Title: Os03g0336500 Os03g0336500 protein, Oryza sativa

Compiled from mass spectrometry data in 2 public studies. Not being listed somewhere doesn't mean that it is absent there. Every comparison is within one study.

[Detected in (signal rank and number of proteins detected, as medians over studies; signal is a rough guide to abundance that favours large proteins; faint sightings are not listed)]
- seed: no. 3200 of 6000 (1 study)
- leaf: no. 4800 of 7700 (2 studies, 4700 to 5000)

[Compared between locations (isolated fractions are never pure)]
- Oryza sativa | seed vs leaf | 1.7-fold higher (n=3)